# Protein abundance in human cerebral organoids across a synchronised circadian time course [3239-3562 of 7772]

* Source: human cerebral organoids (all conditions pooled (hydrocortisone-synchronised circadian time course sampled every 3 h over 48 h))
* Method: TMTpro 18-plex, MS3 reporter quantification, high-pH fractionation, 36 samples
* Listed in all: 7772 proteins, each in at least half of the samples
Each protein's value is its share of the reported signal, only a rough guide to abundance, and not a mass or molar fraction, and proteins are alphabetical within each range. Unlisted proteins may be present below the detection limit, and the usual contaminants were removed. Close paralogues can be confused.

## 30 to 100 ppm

| Gene | Description |
| --- | --- |
| ABCC4 | ATP-binding cassette sub-family C member 4 |
| ABCF3 | ATP-binding cassette sub-family F member 3 |
| ABHD12 | Lysophosphatidylserine lipase ABHD12 |
| ABLIM1 | Actin-binding LIM protein 1 |
| ACAD8 | Isobutyryl-CoA dehydrogenase, mitochondrial |
| ACSS3 | Acyl-CoA synthetase short-chain family member 3, mitochondrial |
| ADAM10 | Disintegrin and metalloproteinase domain-containing protein 10 |
| ADAM17 | Disintegrin and metalloproteinase domain-containing protein 17 |
| AGTPBP1 | Cytosolic carboxypeptidase 1 |
| ALAD | Delta-aminolevulinic acid dehydratase |
| ALG1 | Chitobiosyldiphosphodolichol beta-mannosyltransferase |
| ALG5 | Dolichyl-phosphate beta-glucosyltransferase |
| ALG9 | Alpha-1,2-mannosyltransferase ALG9 |
| AMT | Aminomethyltransferase, mitochondrial |
| APOOL | MICOS complex subunit MIC27 |
| ARHGEF1 | Rho guanine nucleotide exchange factor 1 |
| ARHGEF11 | Rho guanine nucleotide exchange factor 11 |
| ARID1B | AT-rich interactive domain-containing protein 1B |
| ARL8A | ADP-ribosylation factor-like protein 8A |
| ARMC10 | Armadillo repeat-containing protein 10 |
| ARRB1 | Beta-arrestin-1 |
| ARVCF | Splicing regulator ARVCF |
| ASCC3 | Activating signal cointegrator 1 complex subunit 3 |
| ATE1 | Arginyl-tRNA--protein transferase 1 |
| ATL2 | Atlastin-2 |
| BCAT2 | Branched-chain-amino-acid aminotransferase, mitochondrial |
| BIRC2 | Baculoviral IAP repeat-containing protein 2 |
| BMP1 | Bone morphogenetic protein 1 |
| BOD1L1 | Biorientation of chromosomes in cell division protein 1-like 1 |
| BORCS5 | BLOC-1-related complex subunit 5 |
| BRCC3 | Lys-63-specific deubiquitinase BRCC36 |
| BRSK2 | Serine/threonine-protein kinase BRSK2 |
| C17orf75 | Protein Njmu-R1 |
| C2CD5 | C2 domain-containing protein 5 |
| C5orf24 | UPF0461 protein C5orf24 |
| CA9 | Carbonic anhydrase 9 |
| CAST | Calpastatin |
| CASTOR2 | Cytosolic arginine sensor for mTORC1 subunit 2 |
| CBARP | Voltage-dependent calcium channel beta subunit-associated regulatory protein |
| CBX8 | Chromobox protein homolog 8 |
| CDC16 | Cell division cycle protein 16 homolog |
| CDC37L1 | Hsp90 co-chaperone Cdc37-like 1 |
| CDH6 | Cadherin-6 |
| CDK9 | Cyclin-dependent kinase 9 |
| CDKN1B | Cyclin-dependent kinase inhibitor 1B |
| CDS2 | Phosphatidate cytidylyltransferase 2 |
| CERT1 | Ceramide transfer protein |
| CHLSN | Protein cholesin |
| CHM | Rab proteins geranylgeranyltransferase component A 1 |
| CHMP7 | Charged multivesicular body protein 7 |
| CHN1 | N-chimaerin |
| CHTOP | Chromatin target of PRMT1 protein |
| CIAO3 | Cytosolic iron-sulfur assembly component 3 |
| CMSS1 | Protein CMSS1 |
| CNOT10 | CCR4-NOT transcription complex subunit 10 |
| CNPY4 | Protein canopy homolog 4 |
| CNRIP1 | CB1 cannabinoid receptor-interacting protein 1 |
| CNTN2 | Contactin-2 |
| COA6 | Cytochrome c oxidase assembly factor 6 homolog |
| COL5A1 | Collagen alpha-1(V) chain |
| COL9A2 | Collagen alpha-2(IX) chain |
| COMMD2 | COMM domain-containing protein 2 |
| CREB1 | Cyclic AMP-responsive element-binding protein 1 |
| DAB2IP | Disabled homolog 2-interacting protein |
| DCP1A | mRNA-decapping enzyme 1A |
| DDA1 | DET1- and DDB1-associated protein 1 |
| DDX20 | Probable ATP-dependent RNA helicase DDX20 |
| DDX39A | ATP-dependent RNA helicase DDX39A |
| DDX50 | ATP-dependent RNA helicase DDX50 |
| DGUOK | Deoxyguanosine kinase, mitochondrial |
| DHRS4/DHRS4L2 | Dehydrogenase/reductase SDR family member 4 |
| DHX38 | Pre-mRNA-splicing factor ATP-dependent RNA helicase PRP16 |
| DHX57 | Putative ATP-dependent RNA helicase DHX57 |
| DIRAS1 | GTP-binding protein Di-Ras1 |
| DKK2 | Dickkopf-related protein 2 |
| DNAJC10 | DnaJ homolog subfamily C member 10 |
| DOCK11 | Dedicator of cytokinesis protein 11 |
| DPCD | Protein DPCD |
| DUS2 | tRNA-dihydrouridine(20) synthase [NAD(P)+]-like |
| EHD4 | EH domain-containing protein 4 |
| EHMT2 | Histone-lysine N-methyltransferase EHMT2 |
| EIF1AD | Probable RNA-binding protein EIF1AD |
| EIF2B4 | Translation initiation factor eIF2B subunit delta |
| EIPR1 | EARP and GARP complex-interacting protein 1 |
| ELAC2 | Zinc phosphodiesterase ELAC protein 2 |
| EMSY | BRCA2-interacting transcriptional repressor EMSY |
| ENGASE | Cytosolic endo-beta-N-acetylglucosaminidase |
| EP300 | Histone acetyltransferase p300 |
| EPHA2 | Ephrin type-A receptor 2 |
| EPPK1 | Epiplakin |
| EPS15 | Epidermal growth factor receptor substrate 15 |
| EXD2 | Exonuclease 3'-5' domain-containing protein 2 |
| EXOSC5 | Exosome complex component RRP46 |
| EXOSC6 | Exosome complex component MTR3 |
| EXOSC8 | Exosome complex component RRP43 |
| FBXO22 | F-box only protein 22 |
| FCSK | L-fucose kinase |
| FKBP1A | Peptidyl-prolyl cis-trans isomerase FKBP1A |
| GDAP2 | Ganglioside-induced differentiation-associated protein 2 |
| GJA1 | Gap junction alpha-1 protein |
| GLMN | Glomulin |
| GPAA1 | GPI-anchor transamidase component GPAA1 |
| GPC6 | Glypican-6 |
| GPX7 | Glutathione peroxidase 7 |
| GRIA3 | Glutamate receptor 3 |
| GSDME | Gasdermin-E |
| GTF2B | Transcription initiation factor IIB |
| GTF2F2 | General transcription factor IIF subunit 2 |
| HERC2 | E3 ubiquitin-protein ligase HERC2 |
| HERC4 | Probable E3 ubiquitin-protein ligase HERC4 |
| HEXIM1 | Protein HEXIM1 |
| HOMER1 | Homer protein homolog 1 |
| HS2ST1 | Heparan sulfate 2-O-sulfotransferase 1 |
| IDH3G | Isocitrate dehydrogenase [NAD] subunit gamma, mitochondrial |
| IFT57 | Intraflagellar transport protein 57 homolog |
| IGLON5 | IgLON family member 5 |
| INTS10 | Integrator complex subunit 10 |
| IRF2BP1 | Interferon regulatory factor 2-binding protein 1 |
| ITCH | E3 ubiquitin-protein ligase Itchy homolog |
| ITGB8 | Integrin beta-8 |
| JAM2 | Junctional adhesion molecule B |
| KATNAL1 | Katanin p60 ATPase-containing subunit A-like 1 |
| KCNAB2 | Voltage-gated potassium channel subunit beta-2 |
| KDM1B | Lysine-specific histone demethylase 2 |
| KDM4A | Lysine-specific demethylase 4A |
| KIF1B | Kinesin-like protein KIF1B |
| KIF23 | Kinesin-like protein KIF23 |
| KIN | DNA/RNA-binding protein KIN17 |
| LCLAT1 | Lysocardiolipin acyltransferase 1 |
| LEO1 | RNA polymerase-associated protein LEO1 |
| LINGO1 | Leucine-rich repeat and immunoglobulin-like domain-containing nogo receptor-interacting protein 1 |
| LMBRD1 | Lysosomal cobalamin transport escort protein LMBD1 |
| LPCAT3 | Lysophospholipid acyltransferase 5 |
| LRRC17 | Leucine-rich repeat-containing protein 17 |
| LSM5 | U6 snRNA-associated Sm-like protein LSm5 |
| LY6H | Lymphocyte antigen 6H |
| MAP3K20 | Mitogen-activated protein kinase kinase kinase 20 |
| MAP7D1 | MAP7 domain-containing protein 1 |
| MAPK7 | Mitogen-activated protein kinase 7 |
| MAPKAPK2 | MAP kinase-activated protein kinase 2 |
| MBD3 | Methyl-CpG-binding domain protein 3 |
| MBNL2 | Muscleblind-like protein 2 |
| MEPCE | 7SK snRNA methylphosphate capping enzyme |
| METTL13 | eEF1A lysine and N-terminal methyltransferase |
| MEX3A | RNA-binding protein MEX3A |
| MIOS | GATOR2 complex protein MIOS |
| MRPL11 | Large ribosomal subunit protein uL11m |
| MRPL27 | Large ribosomal subunit protein bL27m |
| MRPL4 | Large ribosomal subunit protein uL4m |
| MRPL47 | Large ribosomal subunit protein uL29m |
| MSMO1 | Methylsterol monooxygenase 1 |
| MTFP1 | Mitochondrial fission process protein 1 |
| MTMR6 | Phosphatidylinositol-3,5-bisphosphate 3-phosphatase MTMR6 |
| MTURN | Maturin |
| MVB12A | Multivesicular body subunit 12A |
| MYLK | Myosin light chain kinase, smooth muscle |
| NAA35 | N-alpha-acetyltransferase 35, NatC auxiliary subunit |
| NAB2 | NGFI-A-binding protein 2 |
| NCBP3 | Nuclear cap-binding protein subunit 3 |
| NCK1 | SH2/SH3 adapter protein NCK1 |
| NDUFA3 | NADH dehydrogenase [ubiquinone] 1 alpha subcomplex subunit 3 |
| NDUFA8 | NADH dehydrogenase [ubiquinone] 1 alpha subcomplex subunit 8 |
| NDUFAF3 | NADH dehydrogenase [ubiquinone] 1 alpha subcomplex assembly factor 3 |
| NDUFB7 | NADH dehydrogenase [ubiquinone] 1 beta subcomplex subunit 7 |
| NEK7 | Serine/threonine-protein kinase Nek7 |
| NEK9 | Serine/threonine-protein kinase Nek9 |
| NFIB | Nuclear factor 1 B-type |
| NLE1 | Notchless protein homolog 1 |
| NLGN2 | Neuroligin-2 |
| NOL11 | Nucleolar protein 11 |
| NRBP1 | Nuclear receptor-binding protein |
| NRP1 | Neuropilin-1 |
| NUP188 | Nucleoporin NUP188 |
| OAS3 | 2'-5'-oligoadenylate synthase 3 |
| OLFM1 | Noelin |
| OSBPL9 | Oxysterol-binding protein-related protein 9 |
| OXR1 | Oxidation resistance protein 1 |
| PAAF1 | Proteasomal ATPase-associated factor 1 |
| PAF1 | RNA polymerase II-associated factor 1 homolog |
| PAIP1 | Polyadenylate-binding protein-interacting protein 1 |
| PDGFC | Platelet-derived growth factor C |
| PDK3 | [Pyruvate dehydrogenase (acetyl-transferring)] kinase isozyme 3, mitochondrial |
| PDZD8 | PDZ domain-containing protein 8 |
| PEF1 | Peflin |
| PHF2 | Lysine-specific demethylase PHF2 |
| PHF5A | PHD finger-like domain-containing protein 5A |
| PHKG2 | Phosphorylase b kinase gamma catalytic chain, liver/testis isoform |
| PI4K2A | Phosphatidylinositol 4-kinase type 2-alpha |
| PLBD1 | Phospholipase B-like 1 |
| PLPP3 | Phospholipid phosphatase 3 |
| PLXDC2 | Plexin domain-containing protein 2 |
| POGLUT1 | Protein O-glucosyltransferase 1 |
| POGLUT3 | Protein O-glucosyltransferase 3 |
| POLD1 | DNA polymerase delta catalytic subunit |
| POLR2H | DNA-directed RNA polymerases I, II, and III subunit RPABC3 |
| PPIL4 | Peptidyl-prolyl cis-trans isomerase-like 4 |
| PPP6R1 | Serine/threonine-protein phosphatase 6 regulatory subunit 1 |
| PPP6R2 | Serine/threonine-protein phosphatase 6 regulatory subunit 2 |
| PRKAA2 | 5'-AMP-activated protein kinase catalytic subunit alpha-2 |
| PRND | Prion-like protein doppel |
| PSMB9 | Proteasome subunit beta type-9 |
| PTPRM | Receptor-type tyrosine-protein phosphatase mu |
| PUS7 | Pseudouridylate synthase 7 homolog |
| QTRT2 | Queuine tRNA-ribosyltransferase accessory subunit 2 |
| RAB29 | Ras-related protein Rab-7L1 |
| RABGAP1L | Rab GTPase-activating protein 1-like, isoform 10 |
| RACGAP1 | Rac GTPase-activating protein 1 |
| RANBP9 | Ran-binding protein 9 |
| RAPH1 | Ras-associated and pleckstrin homology domains-containing protein 1 |
| RARRES2 | Retinoic acid receptor responder protein 2 |
| RASSF2 | Ras association domain-containing protein 2 |
| RBM4B | RNA-binding protein 4B |
| RBM5 | RNA-binding protein 5 |
| RDH14 | Retinol dehydrogenase 14 |
| REPS1 | RalBP1-associated Eps domain-containing protein 1 |
| RFC3 | Replication factor C subunit 3 |
| RMDN1 | Regulator of microtubule dynamics protein 1 |
| RNF31 | E3 ubiquitin-protein ligase RNF31 |
| ROCK1 | Rho-associated protein kinase 1 |
| RPRD2 | Regulation of nuclear pre-mRNA domain-containing protein 2 |
| RPTOR | Regulatory-associated protein of mTOR |
| SCFD2 | Sec1 family domain-containing protein 2 |
| SCO1 | Protein SCO1 homolog, mitochondrial |
| SEL1L | Protein sel-1 homolog 1 |
| SENP3 | Sentrin-specific protease 3 |
| SH3BP5L | SH3 domain-binding protein 5-like |
| SLC1A4 | Neutral amino acid transporter A |
| SLC27A4 | Long-chain fatty acid transport protein 4 |
| SLC4A7 | Sodium bicarbonate cotransporter 3 |
| SMAD5 | Mothers against decapentaplegic homolog 5 |
| SNRPA | U1 small nuclear ribonucleoprotein A |
| SNX18 | Sorting nexin-18 |
| SNX8 | Sorting nexin-8 |
| SORBS1 | Sorbin and SH3 domain-containing protein 1 |
| SPAST | Spastin |
| SPECC1L | Cytospin-A |
| SQOR | Sulfide:quinone oxidoreductase, mitochondrial |
| SREK1 | Splicing regulatory glutamine/lysine-rich protein 1 |
| SRPX | Sushi repeat-containing protein SRPX |
| SS18L1 | Calcium-responsive transactivator |
| STAT5B/STAT5A | Signal transducer and activator of transcription 5B |
| STK39 | STE20/SPS1-related proline-alanine-rich protein kinase |
| STMN4 | Stathmin-4 |
| STON2 | Stonin-2 |
| SUDS3 | Sin3 histone deacetylase corepressor complex component SDS3 |
| SUPT4H1 | Transcription elongation factor SPT4 |
| SURF4 | Surfeit locus protein 4 |
| SYN2 | Synapsin-2 |
| SYN3 | Synapsin-3 |
| SYNJ2BP | Synaptojanin-2-binding protein |
| TASOR | Protein TASOR |
| TBC1D17 | TBC1 domain family member 17 |
| TCEAL3/TCEAL5 | Transcription elongation factor A protein-like 3 |
| THBS3 | Thrombospondin-3 |
| THOC3 | THO complex subunit 3 |
| THOC6 | THO complex subunit 6 |
| TIMM23 | Mitochondrial import inner membrane translocase subunit Tim23 |
| TMF1 | TATA element modulatory factor |
| TOM1L1 | TOM1-like protein 1 |
| TOX4 | TOX high mobility group box family member 4 |
| TPD52L2 | Tumor protein D54 |
| TRAF2 | TNF receptor-associated factor 2 |
| TRAM1 | Translocating chain-associated membrane protein 1 |
| TSPYL1 | Testis-specific Y-encoded-like protein 1 |
| TTC13 | Tetratricopeptide repeat protein 13 |
| UAP1L1 | UDP-N-acetylhexosamine pyrophosphorylase-like protein 1 |
| UBE2H | Ubiquitin-conjugating enzyme E2 H |
| UBE2R2 | Ubiquitin-conjugating enzyme E2 R2 |
| UBLCP1 | Ubiquitin-like domain-containing CTD phosphatase 1 |
| UBR1 | E3 ubiquitin-protein ligase UBR1 |
| UBXN4 | UBX domain-containing protein 4 |
| UBXN6 | UBX domain-containing protein 6 |
| UNC119B | Protein unc-119 homolog B |
| UNK | RING finger protein unkempt homolog |
| UPF2 | Regulator of nonsense transcripts 2 |
| USP15 | Ubiquitin carboxyl-terminal hydrolase 15 |
| VKORC1L1 | Vitamin K epoxide reductase complex subunit 1-like protein 1 |
| VPS13A | Intermembrane lipid transfer protein VPS13A |
| VPS16 | Vacuolar protein sorting-associated protein 16 homolog |
| VTI1B | Vesicle transport through interaction with t-SNAREs homolog 1B |
| VWA1 | von Willebrand factor A domain-containing protein 1 |
| WASF1 | Actin-binding protein WASF1 |
| WASF3 | Actin-binding protein WASF3 |
| WASL | Actin nucleation-promoting factor WASL |
| WDR26 | WD repeat-containing protein 26 |
| WDR35 | WD repeat-containing protein 35 |
| WNT2B | Protein Wnt-2b |
| XPC | DNA repair protein complementing XP-C cells |
| YARS2 | Tyrosine--tRNA ligase, mitochondrial |
| YTHDF1 | YTH domain-containing family protein 1 |
| YTHDF3 | YTH domain-containing family protein 3 |
| ZFPL1 | Zinc finger protein-like 1 |
| ZMYM3 | Zinc finger MYM-type protein 3 |
| ZNF346 | Zinc finger protein 346 |
| ZNF598 | E3 ubiquitin-protein ligase ZNF598 |
| ZZEF1 | Zinc finger ZZ-type and EF-hand domain-containing protein 1 |

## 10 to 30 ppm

| Gene name | Description |
| --- | --- |
| ACSF3 | Malonate--CoA ligase ACSF3, mitochondrial |
| AIDA | Axin interactor, dorsalization-associated protein |
| ARIH2 | E3 ubiquitin-protein ligase ARIH2 |
| ASCC1 | Activating signal cointegrator 1 complex subunit 1 |
| AVL9 | Late secretory pathway protein AVL9 homolog |
| CHP1 | Calcineurin B homologous protein 1 |
| CLCN3 | H(+)/Cl(-) exchange transporter 3 |
| CMIP | C-Maf-inducing protein |
| DDHD2 | Triacylglycerol hydrolase DDHD2 |
| DPY19L3 | Protein C-mannosyl-transferase DPY19L3 |
| EFNB3 | Ephrin-B3 |
| FASTKD5 | FAST kinase domain-containing protein 5, mitochondrial |
| MRPL45 | Large ribosomal subunit protein mL45 |
| MRPS17 | Small ribosomal subunit protein uS17m |
| MRPS25 | Small ribosomal subunit protein mS25 |
| NIFK | MKI67 FHA domain-interacting nucleolar phosphoprotein |
| NUDCD3 | NudC domain-containing protein 3 |
| PDLIM7 | PDZ and LIM domain protein 7 |
| PLPPR3 | Phospholipid phosphatase-related protein type 3 |
| PPP2R5A | Serine/threonine-protein phosphatase 2A 56 kDa regulatory subunit alpha isoform |
| RALGAPA1 | Ral GTPase-activating protein subunit alpha-1 |
| RCOR1 | REST corepressor 1 |
| ROGDI | Protein rogdi homolog |
| RPS6KB1 | Ribosomal protein S6 kinase beta-1 |
| S100A10 | Protein S100-A10 |
| TMEM126A | Transmembrane protein 126A |
| TRIR | Telomerase RNA component interacting RNase |
| TTC1 | Tetratricopeptide repeat protein 1 |